**PRUNE2 (I79_019528), Cricetulus griseus**

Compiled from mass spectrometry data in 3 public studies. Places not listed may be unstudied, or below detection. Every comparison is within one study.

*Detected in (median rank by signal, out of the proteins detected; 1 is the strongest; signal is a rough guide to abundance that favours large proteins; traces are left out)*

* CHO cells: #580 of 1100 (1 study)
* CHO-K1 cells: #2500 of 4200 (2 studies, 2000 to 3000)

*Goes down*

* concentrated feed (hyperosmolality) vs control medium addition, day 8, in CHO DP-12 cells in fed-batch suspension culture, day 8: quantified only in control day 8 (n=4)